## COMM domain-containing protein (A0A2R8Y600) in Homo sapiens

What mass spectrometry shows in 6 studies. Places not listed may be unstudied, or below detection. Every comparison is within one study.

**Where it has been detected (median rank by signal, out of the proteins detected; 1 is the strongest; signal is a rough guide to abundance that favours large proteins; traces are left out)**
- T24 cells [#3500 of 5700 (1 study)]
- GSC456 glioblastoma stem cells [#4200 of 7000 (1 study)]
- MCF-7 cells [#5000 of 7800 (1 study)]
- LM2 cells [#5100 of 7400 (1 study)]
- iPSC-derived cardiomyocytes [#7600 of 11000 (1 study)]

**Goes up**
- day 60 vs day 5 of maturation, cTnC D65A mutant [human iPSC-derived cardiomyocytes]: 6.8-fold (n=3)